**Polar metabolites in cultured uninfected human red blood cells by CE-MS**

Human erythrocytes from healthy donors were cultured in RPMI 1640 with human serum and hypoxanthine without parasites, in parallel with Babesia divergens cultures. Washed cell pellets were extracted in cold methanol. Polar metabolites were measured by capillary electrophoresis–mass spectrometry in positive ion mode.

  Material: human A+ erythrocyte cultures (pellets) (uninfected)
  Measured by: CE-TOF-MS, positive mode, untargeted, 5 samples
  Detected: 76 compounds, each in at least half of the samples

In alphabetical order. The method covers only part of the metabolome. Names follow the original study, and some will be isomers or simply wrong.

  2-Aminoadipic acid
  2-Aminobutyric acid or 4-Aminobutyric acid
  3-Dehydroxycarnitine
  3-Hydroxydodecenoylcarnitine
  4-Aminobenzoic acid
  5'-Methylthioadenosine
  5-Methyldeoxycytidine
  Adenosine
  Ala-Ala-Phe
  Ala-Asp-Cys
  Aminooctanoic acid
  Arginine
  Asn-Ser-Val
  Asp-Lys
  Aspartic acid
  Betaine
  CAR 2:0
  CAR 3:0
  CAR 4:0
  Carnitine
  Choline
  Citrulline
  Creatine
  Creatinine
  Cystine
  Deoxyguanosine
  Glutathione
  Gly-Asn-His
  Gly-Asp-Val or Glu-Ala-Ala or Ser-Pro-Ser or Ophthalmic acid
  Glycerophosphocholine
  Glycine
  Heptanoylglycine
  Hexadecasphinganine
  Histidine trimethylbetaine
  Hypoxanthine
  Ile-Pro-Lys or Leu-Pro-Lys
  Ile-Thr-Thr or Leu-Thr-Thr
  Inosine
  Isobutyrylcarnitine
  Leu-Ala or Ile-Ala
  Leu-Glu or Ile-Glu or gamma-Glu-Leu or gamma-Glu-Ile
  Leu-Pro or Ile-Pro
  Lys-Ser or Lysinoalanine
  Lys-Val
  Lysine
  Methionine sulfoxide
  N,N-Dimethylhistidine
  N-Deoxyfructosyl-leucine or N-Deoxyfructosyl-isoleucine
  N-Deoxyfructosyl-phenylalanine
  N-Deoxyfructosyl-tyrosine
  N-Deoxyfructosyl-valine
  N-Fructosyl-arginine
  N-Fructosyllysine
  N6,N6,N6-Trimethyllysine
  Neuraminic acid
  Nicotinamide mononucleotide
  Nicotinamide N-oxide
  Nicotinamide or Isonicotinamide
  Ornithine
  Phosphocholine
  Phytosphingosine
  Proline betaine
  Putrescine
  Pyridoxal
  Pyridoxine or Noradrenaline
  Pyroglutamic acid
  Pyroglutamine
  S-Glutathionylcysteine
  S-Methylcysteine sulfoxide
  Spermidine
  Thiamine
  Thr-Arg
  trans-4-Hydroxyproline
  Tryptophan
  Tryptophan betaine
  Valine

The list includes glutathione and related thiols, short-chain acylcarnitines, amino acids, nucleosides and many small peptides. Several fructose- and deoxyfructose-modified amino acids reflect non-enzymatic glycation, which is expected in glucose-rich red cells.